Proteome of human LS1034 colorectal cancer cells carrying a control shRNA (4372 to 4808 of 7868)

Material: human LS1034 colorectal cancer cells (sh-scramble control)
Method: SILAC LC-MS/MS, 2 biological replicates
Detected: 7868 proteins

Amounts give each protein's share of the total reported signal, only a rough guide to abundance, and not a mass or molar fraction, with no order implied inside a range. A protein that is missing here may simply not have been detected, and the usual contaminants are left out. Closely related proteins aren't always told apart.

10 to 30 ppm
A1CF (APOBEC1 complementation factor)
ABCC4 (ATP-binding cassette sub-family C member 4)
ABHD17C (Alpha/beta hydrolase domain-containing protein 17C)
ACAD10 (Acyl-CoA dehydrogenase family member 10)
ACBD6 (Acyl-CoA-binding domain-containing protein 6)
ACOT13 (Acyl-coenzyme A thioesterase 13)
ACOX2 (Peroxisomal acyl-coenzyme A oxidase 2)
ACP2 (Lysosomal acid phosphatase)
ACTR8 (Actin-related protein 8)
AGO1 (Protein argonaute-1)
AGPAT3 (1-acyl-sn-glycerol-3-phosphate acyltransferase gamma)
AJUBA (LIM domain-containing protein ajuba)
ALDH3A1 (Aldehyde dehydrogenase, dimeric NADP-preferring)
ALG10B/ALG10 (Dol-P-Glc:Glc(2)Man(9)GlcNAc(2)-PP-Dol alpha-1,2-glucosyltransferase)
ALG3 (Dol-P-Man:Man(5)GlcNAc(2)-PP-Dol alpha-1,3-mannosyltransferase)
ANKEF1 (Ankyrin repeat and EF-hand domain-containing protein 1)
ANKRD16 (Ankyrin repeat domain-containing protein 16)
ANKRD26 (Ankyrin repeat domain-containing protein 26)
AOC1 (Diamine oxidase [copper-containing])
AP4E1 (AP-4 complex subunit epsilon-1)
AP5B1 (AP-5 complex subunit beta-1)
AP5Z1 (AP-5 complex subunit zeta-1)
APBB2 (Amyloid beta precursor protein binding family B member 2)
APC (Adenomatous polyposis coli protein)
ARHGAP29 (Rho GTPase-activating protein 29)
ARHGDIB (Rho GDP-dissociation inhibitor 2)
ARHGEF11 (Rho guanine nucleotide exchange factor 11)
ARID1B (AT-rich interactive domain-containing protein 1B)
ARMCX3 (Armadillo repeat-containing X-linked protein 3)
ARRDC1 (Arrestin domain-containing protein 1)
ASF1A (Histone chaperone ASF1A)
ATP8B1 (Phospholipid-transporting ATPase IC)
ATPAF1 (ATP synthase mitochondrial F1 complex assembly factor 1)
B3GNT2 (N-acetyllactosaminide beta-1,3-N-acetylglucosaminyltransferase 2)
B4GALT1 (Beta-1,4-galactosyltransferase 1)
BCKDK (Branched-chain alpha-ketoacid dehydrogenase kinase)
BDH1 (D-beta-hydroxybutyrate dehydrogenase, mitochondrial)
BIN3 (Bridging integrator 3)
BLTP2 (Bridge-like lipid transfer protein family member 2)
BORCS7 (BLOC-1-related complex subunit 7)
BRAP (BRCA1-associated protein)
BRD7 (Bromodomain-containing protein 7)
BRK1 (Protein BRICK1)
BUB1 (Mitotic checkpoint serine/threonine-protein kinase BUB1)
C2orf69 (Mitochondrial protein C2orf69)
C3orf38 (Uncharacterized protein C3orf38)
CAMK2D (Calcium/calmodulin-dependent protein kinase type II subunit delta)
CARNMT1 (Carnosine N-methyltransferase)
CASP2 (Caspase-2)
CBX8 (Chromobox protein homolog 8)
CCDC134 (Coiled-coil domain-containing protein 134)
CCDC50 (Coiled-coil domain-containing protein 50)
CCNB2 (G2/mitotic-specific cyclin-B2)
CCNH (Cyclin-H)
CCNL1 (Cyclin-L1)
CDC20 (Cell division cycle protein 20 homolog)
CDC37L1 (Hsp90 co-chaperone Cdc37-like 1)
CDC45 (Cell division control protein 45 homolog)
CDK13 (Cyclin-dependent kinase 13)
CDK16 (Cyclin-dependent kinase 16)
CDK5RAP2 (CDK5 regulatory subunit-associated protein 2)
CDK6 (Cyclin-dependent kinase 6)
CDKAL1 (Threonylcarbamoyladenosine tRNA methylthiotransferase)
CDKN2AIPNL (CDKN2AIP N-terminal-like protein)
CDS1 (Phosphatidate cytidylyltransferase 1)
CDX2 (Homeobox protein CDX-2)
CEACAM5 (Cell adhesion molecule CEACAM5)
CENPT (Centromere protein T)
CEP350 (Centrosome-associated protein 350)
CEP43 (Centrosomal protein 43)
CHAC2 (Glutathione-specific gamma-glutamylcyclotransferase 2)
CHMP1B (Charged multivesicular body protein 1b)
CHMP7 (Charged multivesicular body protein 7)
CIAO3 (Cytosolic iron-sulfur assembly component 3)
CKS2 (Cyclin-dependent kinases regulatory subunit 2)
CLIC5 (Chloride intracellular channel protein 5)
CLK2 (Dual specificity protein kinase CLK2)
CLP1 (Polyribonucleotide 5'-hydroxyl-kinase Clp1)
CLPTM1L (Lipid scramblase CLPTM1L)
CLSTN1 (Calsyntenin-1)
CMC1 (COX assembly mitochondrial protein homolog)
CNOT6L (CCR4-NOT transcription complex subunit 6-like)
CNTRL (Centriolin)
COA6 (Cytochrome c oxidase assembly factor 6 homolog)
COX18 (Cytochrome c oxidase assembly protein COX18, mitochondrial)
COX7A2L (Cytochrome c oxidase subunit 7A2-like, mitochondrial)
CPNE2 (Copine-2)
CRELD2 (Protein disulfide isomerase CRELD2)
CWC27 (Spliceosome-associated protein CWC27 homolog)
CXXC1 (CXXC-type zinc finger protein 1)
CYB5R1 (NADH-cytochrome b5 reductase 1)
CYB5R2 (NADH-cytochrome b5 reductase 2)
CYB5R4 (Cytochrome b5 reductase 4)
CYBC1 (Cytochrome b-245 chaperone 1)
DAB2IP (Disabled homolog 2-interacting protein)
DCUN1D3 (DCN1-like protein 3)
DDX59 (Probable ATP-dependent RNA helicase DDX59)
DENND2D (DENN domain-containing protein 2D)
DHX40 (Probable ATP-dependent RNA helicase DHX40)
DMXL1 (DmX-like protein 1)
DMXL2 (DmX-like protein 2)
DNAJB14 (DnaJ homolog subfamily B member 14)
DSCC1 (Sister chromatid cohesion protein DCC1)
DTD1 (D-aminoacyl-tRNA deacylase 1)
DUS1L (tRNA-dihydrouridine(16/17) synthase [NAD(P)(+)]-like)
DVL2 (Segment polarity protein dishevelled homolog DVL-2)
ECD (Protein ecdysoneless homolog)
EEPD1 (Endonuclease/exonuclease/phosphatase family domain-containing protein 1)
EHBP1 (EH domain-binding protein 1)
ENTR1 (Endosome-associated-trafficking regulator 1)
EPHA1 (Ephrin type-A receptor 1)
ERCC2 (General transcription and DNA repair factor IIH helicase subunit XPD)
EZH2 (Histone-lysine N-methyltransferase EZH2)
FAM111A (Serine protease FAM111A)
FAM118B (Protein FAM118B)
FAM120B (Constitutive coactivator of peroxisome proliferator-activated receptor gamma)
FAM177A1 (Protein FAM177A1)
FAM32A (Protein FAM32A)
FAM83D (Protein FAM83D)
FAM83F (Protein FAM83F)
FAM83G (Protein FAM83G)
FARS2 (Phenylalanine--tRNA ligase, mitochondrial)
FBP1 (Fructose-1,6-bisphosphatase 1)
FBXL18 (F-box/LRR-repeat protein 18)
FCHSD1 (F-BAR and double SH3 domains protein 1)
FECH (Ferrochelatase, mitochondrial)
FER (Tyrosine-protein kinase Fer)
FGFR1OP2 (FGFR1 oncogene partner 2)
FMN1 (Formin-1)
FOXRED1 (FAD-dependent oxidoreductase domain-containing protein 1)
FPGS (Folylpolyglutamate synthase, mitochondrial)
FPGT (Fucose-1-phosphate guanylyltransferase)
FTL (Ferritin light chain)
GDAP2 (Ganglioside-induced differentiation-associated protein 2)
GHDC (GH3 domain-containing protein)
GLT8D1 (Glycosyltransferase 8 domain-containing protein 1)
GNAQ (Guanine nucleotide-binding protein G(q) subunit alpha)
GPALPP1 (GPALPP motifs-containing protein 1)
GPAT3 (Glycerol-3-phosphate acyltransferase 3)
GPC1 (Glypican-1)
GPN3 (GPN-loop GTPase 3)
GPR107 (Protein GPR107)
GPR89A/GPR89B (Golgi pH regulator A)
GRB7 (Growth factor receptor-bound protein 7)
GSTCD (Glutathione S-transferase C-terminal domain-containing protein)
GUCY2C (Guanylyl cyclase C)
HACD2 (Very-long-chain (3R)-3-hydroxyacyl-CoA dehydratase 2)
HAPLN3 (Hyaluronan and proteoglycan link protein 3)
HAUS1 (HAUS augmin-like complex subunit 1)
HDAC3 (Histone deacetylase 3)
HERC1 (Probable E3 ubiquitin-protein ligase HERC1)
HLCS (Biotin--protein ligase)
HPF1 (Histone PARylation factor 1)
HSBP1 (Heat shock factor-binding protein 1)
IFRD2 (Interferon-related developmental regulator 2)
IMP3 (U3 small nucleolar ribonucleoprotein protein IMP3)
INTS2 (Integrator complex subunit 2)
INTS5 (Integrator complex subunit 5)
INTS8 (Integrator complex subunit 8)
ISCA2 (Iron-sulfur cluster assembly 2 homolog, mitochondrial)
ISG20L2 (Interferon-stimulated 20 kDa exonuclease-like 2)
KAT7 (Histone acetyltransferase KAT7)
KLHDC4 (Kelch domain-containing protein 4)
L1CAM (Neural cell adhesion molecule L1)
L3MBTL2 (Lethal(3)malignant brain tumor-like protein 2)
LMAN2L (VIP36-like protein)
LRCH4 (Leucine-rich repeat and calponin homology domain-containing protein 4)
LRP6 (Low-density lipoprotein receptor-related protein 6)
LRRC15 (Leucine-rich repeat-containing protein 15)
LRRC8A (Volume-regulated anion channel subunit LRRC8A)
LSM2 (U6 snRNA-associated Sm-like protein LSm2)
LXN (Latexin)
LYRM7 (Complex III assembly factor LYRM7)
MAFG (Transcription factor MafG)
MAGI3 (Membrane-associated guanylate kinase, WW and PDZ domain-containing protein 3)
MAP7D1 (MAP7 domain-containing protein 1)
MAPKAPK5 (MAP kinase-activated protein kinase 5)
MCM3AP (Germinal-center associated nuclear protein)
MEAF6 (Chromatin modification-related protein MEAF6)
MECP2 (Methyl-CpG-binding protein 2)
MED19 (Mediator of RNA polymerase II transcription subunit 19)
MED25 (Mediator of RNA polymerase II transcription subunit 25)
MED8 (Mediator of RNA polymerase II transcription subunit 8)
METTL2B (tRNA N(3)-cytidine methyltransferase METTL2B)
MGAT2 (Alpha-1,6-mannosyl-glycoprotein 2-beta-N-acetylglucosaminyltransferase)
MIB1 (E3 ubiquitin-protein ligase MIB1)
MIDEAS (Mitotic deacetylase-associated SANT domain protein)
MIS18BP1 (Mis18-binding protein 1)
MKRN2 (E3 ubiquitin-protein ligase makorin-2)
MLST8 (Target of rapamycin complex subunit LST8)
MLXIP (MLX-interacting protein)
MOCOS (Molybdenum cofactor sulfurase)
MORC3 (MORC family CW-type zinc finger protein 3)
MROH1 (Maestro heat-like repeat-containing protein family member 1)
MRPL33 (Large ribosomal subunit protein bL33m)
MRPL35 (Large ribosomal subunit protein bL35m)
MRPL42 (Large ribosomal subunit protein mL42)
MRPL50 (Large ribosomal subunit protein mL50)
MRPS14 (Small ribosomal subunit protein uS14m)
MRPS21 (Small ribosomal subunit protein bS21m)
MRTFB (Myocardin-related transcription factor B)
MSLN (Mesothelin)
MT-CYB (Cytochrome b)
MT-ND1 (NADH-ubiquinone oxidoreductase chain 1)
MTA3 (Metastasis-associated protein MTA3)
MTCH1 (Mitochondrial carrier homolog 1)
MTERF3 (Transcription termination factor 3, mitochondrial)
MTIF3 (Translation initiation factor IF-3, mitochondrial)
MTM1 (Myotubularin)
MVB12A (Multivesicular body subunit 12A)
MYEF2 (Myelin expression factor 2)
MYO19 (Unconventional myosin-XIX)
NAA16 (N-alpha-acetyltransferase 16, NatA auxiliary subunit)
NAF1 (H/ACA ribonucleoprotein complex non-core subunit NAF1)
NAGA (Alpha-N-acetylgalactosaminidase)
NBEAL1 (Neurobeachin-like protein 1)
NCAPG2 (Condensin-2 complex subunit G2)
NDE1 (Nuclear distribution protein nudE homolog 1)
NDUFAF1 (Complex I intermediate-associated protein 30, mitochondrial)
NDUFAF5 (Arginine-hydroxylase NDUFAF5, mitochondrial)
NDUFB6 (NADH dehydrogenase [ubiquinone] 1 beta subcomplex subunit 6)
NFKBIB (NF-kappa-B inhibitor beta)
NFX1 (Transcriptional repressor NF-X1)
NLRX1 (NLR family member X1)
NME7 (Nucleoside diphosphate kinase homolog 7)
NMT2 (Glycylpeptide N-tetradecanoyltransferase 2)
NOL7 (U3 small nucleolar RNA-associated protein NOL7)
NOP10 (H/ACA ribonucleoprotein complex subunit 3)
NOPCHAP1 (NOP protein chaperone 1)
NR2C2AP (Nuclear receptor 2C2-associated protein)
NRDE2 (Nuclear exosome regulator NRDE2)
NSMCE1 (Non-structural maintenance of chromosomes element 1 homolog)
NSMCE3 (Non-structural maintenance of chromosomes element 3 homolog)
NUDT1 (Oxidized purine nucleoside triphosphate hydrolase)
NUDT12 (NAD-capped RNA hydrolase NUDT12)
NUDT16 (U8 snoRNA-decapping enzyme)
OAS2 (2'-5'-oligoadenylate synthase 2)
OFD1 (Centriole and centriolar satellite protein OFD1)
OVCA2 (Esterase OVCA2)
OXNAD1 (Oxidoreductase NAD-binding domain-containing protein 1)
PACS1 (Phosphofurin acidic cluster sorting protein 1)
PAG1 (Phosphoprotein associated with glycosphingolipid-enriched microdomains 1)
PAM (Peptidyl-glycine alpha-amidating monooxygenase)
PARP16 (Protein mono-ADP-ribosyltransferase PARP16)
PARS2 (Probable proline--tRNA ligase, mitochondrial)
PCDH1 (Protocadherin-1)
PDK2 ([Pyruvate dehydrogenase (acetyl-transferring)] kinase isozyme 2, mitochondrial)
PEX3 (Peroxisomal biogenesis factor 3)
PEX6 (Peroxisomal ATPase PEX6)
PHLDA2 (Pleckstrin homology-like domain family A member 2)
PIK3C3 (Phosphatidylinositol 3-kinase catalytic subunit type 3)
PINX1 (PIN2/TERF1-interacting telomerase inhibitor 1)
PIP4K2A (Phosphatidylinositol 5-phosphate 4-kinase type-2 alpha)
PKMYT1 (Membrane-associated tyrosine- and threonine-specific cdc2-inhibitory kinase)
PLCD3 (1-phosphatidylinositol 4,5-bisphosphate phosphodiesterase delta-3)
PLEKHF2 (Pleckstrin homology domain-containing family F member 2)
PLPP6 (Polyisoprenoid diphosphate/phosphate phosphohydrolase PLPP6)
PLSCR1 (Phospholipid scramblase 1)
PMS1 (PMS1 protein homolog 1)
PNPLA6 (Patatin-like phospholipase domain-containing protein 6)
POGK (Pogo transposable element with KRAB domain)
POLE (DNA polymerase epsilon catalytic subunit A)
POLE3 (DNA polymerase epsilon subunit 3)
POLR2J/POLR2J3/POLR2J2 (DNA-directed RNA polymerase II subunit RPB11-a)
POLR3F (DNA-directed RNA polymerase III subunit RPC6)
POM121C/POM121 (Nuclear envelope pore membrane protein POM 121C)
PPP1R37 (Protein phosphatase 1 regulatory subunit 37)
PRAG1 (Inactive tyrosine-protein kinase PRAG1)
PRTFDC1 (Phosphoribosyltransferase domain-containing protein 1)
PRXL2B (Prostamide/prostaglandin F synthase)
PSME3IP1 (PSME3-interacting protein)
PSMG2 (Proteasome assembly chaperone 2)
PSPH (Phosphoserine phosphatase)
PUM2 (Pumilio homolog 2)
PUS7L (Pseudouridylate synthase PUS7L)
RAB23 (Ras-related protein Rab-23)
RAB2B (Ras-related protein Rab-2B)
RAB33B (Ras-related protein Rab-33B)
RABL3 (Rab-like protein 3)
RAD51AP1 (RAD51-associated protein 1)
RAD54L2 (Helicase ARIP4)
RALGAPA1 (Ral GTPase-activating protein subunit alpha-1)
RALGPS2 (Ras-specific guanine nucleotide-releasing factor RalGPS2)
RAP2C (Ras-related protein Rap-2c)
RASA2 (Ras GTPase-activating protein 2)
RB1CC1 (RB1-inducible coiled-coil protein 1)
RBM15B (Putative RNA-binding protein 15B)
RBM7 (RNA-binding protein 7)
RBPJ (Recombining binding protein suppressor of hairless)
RCCD1 (RCC1 domain-containing protein 1)
RCE1 (CAAX prenyl protease 2)
RING1 (E3 ubiquitin-protein ligase RING1)
RIPK3 (Receptor-interacting serine/threonine-protein kinase 3)
RNF113A (E3 ubiquitin-protein ligase RNF113A)
RNF126 (E3 ubiquitin-protein ligase RNF126)
RNF14 (E3 ubiquitin-protein ligase RNF14)
RNF181 (E3 ubiquitin-protein ligase RNF181)
RNF2 (E3 ubiquitin-protein ligase RING2)
RPP38 (Ribonuclease P protein subunit p38)
RRAGA/RRAGB (Ras-related GTP-binding protein A)
RRAGC (Ras-related GTP-binding protein C)
RRAS (Ras-related protein R-Ras)
RREB1 (Ras-responsive element-binding protein 1)
RUFY2 (RUN and FYVE domain-containing protein 2)
RUNX1 (Runt-related transcription factor 1)
S100A13 (Protein S100-A13)
SAMD4B (Protein Smaug homolog 2)
SAPCD2 (Suppressor APC domain-containing protein 2)
SASS6 (Spindle assembly abnormal protein 6 homolog)
SCAF4 (SR-related and CTD-associated factor 4)
SCLY (Selenocysteine lyase)
SCO1 (Protein SCO1 homolog, mitochondrial)
SCRN3 (Secernin-3)
SDCBP2 (Syntenin-2)
SELENOT (Thioredoxin reductase-like selenoprotein T)
SERPINE2 (Glia-derived nexin)
SFXN4 (Sideroflexin-4)
SIRT3 (NAD-dependent protein deacetylase sirtuin-3, mitochondrial)
SLC12A7 (Solute carrier family 12 member 7)
SLC37A4 (Glucose-6-phosphate exchanger SLC37A4)
SLC38A10 (Solute carrier family 38 member 10)
SLC38A2 (Sodium-coupled neutral amino acid symporter 2)
SLC39A10 (Zinc transporter ZIP10)
SLC7A1 (High affinity cationic amino acid transporter 1)
SLC9A6 (Sodium/hydrogen exchanger 6)
SLX9 (Ribosome biogenesis protein SLX9 homolog)
SMN1 (Survival motor neuron protein)
SMTN (Smoothelin)
SNTB2 (Beta-2-syntrophin)
SNUPN (Snurportin-1)
SNX25 (Sorting nexin-25)
SNX3 (Sorting nexin-3)
SNX30 (Sorting nexin-30)
SNX8 (Sorting nexin-8)
SPATS2 (Spermatogenesis-associated serine-rich protein 2)
SPC25 (Kinetochore protein Spc25)
SPPL2A (Signal peptide peptidase-like 2A)
SPRYD7 (SPRY domain-containing protein 7)
SRPK2 (SRSF protein kinase 2)
SRXN1 (Sulfiredoxin-1)
SSNA1 (Microtubule nucleation factor SSNA1)
SSU72 (RNA polymerase II subunit A C-terminal domain phosphatase SSU72)
STARD4 (StAR-related lipid transfer protein 4)
STARD7 (StAR-related lipid transfer protein 7, mitochondrial)
STK38 (Serine/threonine-protein kinase 38)
STOM (Stomatin)
STX16 (Syntaxin-16)
STXBP1 (Syntaxin-binding protein 1)
SULT1C2 (Sulfotransferase 1C2)
SUN1 (SUN domain-containing protein 1)
SUZ12 (Polycomb protein SUZ12)
SYNE3 (Nesprin-3)
SZRD1 (SUZ RNA-binding domain-containing)
TAF5 (Transcription initiation factor TFIID subunit 5)
TAF9/TAF9B (Transcription initiation factor TFIID subunit 9)
TAOK2 (Serine/threonine-protein kinase TAO2)
TARBP2 (RISC-loading complex subunit TARBP2)
TBC1D22A (TBC1 domain family member 22A)
TCF25 (Ribosome quality control complex subunit TCF25)
TDP1 (Tyrosyl-DNA phosphodiesterase 1)
TDRD3 (Tudor domain-containing protein 3)
TFAP4 (Transcription factor AP-4)
TFDP1 (Transcription factor Dp-1)
TIMM17B (Mitochondrial import inner membrane translocase subunit Tim17-B)
TIMM23B/TIMM23 (Mitochondrial import inner membrane translocase subunit Tim23B)
TIMM8B (Mitochondrial import inner membrane translocase subunit Tim8 B)
TJP3 (Tight junction protein ZO-3)
TMEM11 (Transmembrane protein 11, mitochondrial)
TMEM131 (Transmembrane protein 131)
TMEM45B (Transmembrane protein 45B)
TMEM62 (Transmembrane protein 62)
TMEM63A (Mechanosensitive cation channel TMEM63A)
TMEM87B (Transmembrane protein 87B)
TMEM9B (Transmembrane protein 9B)
TMT1A (Thiol S-methyltransferase TMT1A)
TMX4 (Thioredoxin-related transmembrane protein 4)
TNXB (Tenascin-X)
TOX4 (TOX high mobility group box family member 4)
TP53BP2 (Apoptosis-stimulating of p53 protein 2)
TPD52L1 (Tumor protein D53)
TRABD (TraB domain-containing protein)
TRAFD1 (TRAF-type zinc finger domain-containing protein 1)
TRAPPC1 (Trafficking protein particle complex subunit 1)
TRAPPC5 (Trafficking protein particle complex subunit 5)
TRIM3 (Tripartite motif-containing protein 3)
TRIM44 (Tripartite motif-containing protein 44)
TRIM5 (Tripartite motif-containing protein 5)
TRIP6 (Thyroid receptor-interacting protein 6)
TRMT2A (tRNA (uracil-5-)-methyltransferase homolog A)
TSC1 (Hamartin)
TSEN34 (tRNA-splicing endonuclease subunit Sen34)
TSR2 (Pre-rRNA-processing protein TSR2 homolog)
TTC13 (Tetratricopeptide repeat protein 13)
TTC39B (Tetratricopeptide repeat protein 39B)
TTC5 (Tetratricopeptide repeat protein 5)
TTC9C (Tetratricopeptide repeat protein 9C)
TUBB1 (Tubulin beta-1 chain)
TUFT1 (Tuftelin)
UBA7 (Ubiquitin-like modifier-activating enzyme 7)
UBAC1 (Ubiquitin-associated domain-containing protein 1)
UBE2A (Ubiquitin-conjugating enzyme E2 A)
UBR3 (E3 ubiquitin-protein ligase UBR3)
UHRF2 (E3 ubiquitin-protein ligase UHRF2)
UNC119B (Protein unc-119 homolog B)
UNC93B1 (Protein unc-93 homolog B1)
USE1 (Vesicle transport protein USE1)
USP36 (Ubiquitin carboxyl-terminal hydrolase 36)
USP48 (Ubiquitin carboxyl-terminal hydrolase 48)
UVRAG (UV radiation resistance-associated gene protein)
VKORC1L1 (Vitamin K epoxide reductase complex subunit 1-like protein 1)
WBP2 (WW domain-binding protein 2)
WBP4 (WW domain-binding protein 4)
WDR45 (WD repeat domain phosphoinositide-interacting protein 4)
WDR48 (WD repeat-containing protein 48)
WDR59 (GATOR2 complex protein WDR59)
WDR70 (WD repeat-containing protein 70)
YES1 (Tyrosine-protein kinase Yes)
YIPF3 (Protein YIPF3)
YJU2 (Splicing factor YJU2)
ZBED1 (E3 SUMO-protein ligase ZBED1)
ZBTB33 (Transcriptional regulator Kaiso)
ZBTB7A (Zinc finger and BTB domain-containing protein 7A)
ZBTB7B (Zinc finger and BTB domain-containing protein 7B)
ZC3H13 (Zinc finger CCCH domain-containing protein 13)
ZC3H6 (Zinc finger CCCH domain-containing protein 6)
ZG16B (Pancreatic adenocarcinoma up-regulated factor)
ZNF445 (Zinc finger protein 445)
ZNF512 (Zinc finger protein 512)
ZNF592 (Zinc finger protein 592)
ZNF593 (Zinc finger protein 593)
ZNF687 (Zinc finger protein 687)
ZNF800 (Zinc finger protein 800)
ZNF830 (Zinc finger protein 830)
ZNHIT2 (Zinc finger HIT domain-containing protein 2)
ZNHIT6 (Box C/D snoRNA protein 1)
ZRANB2 (Zinc finger Ran-binding domain-containing protein 2)
ZYX (Zyxin)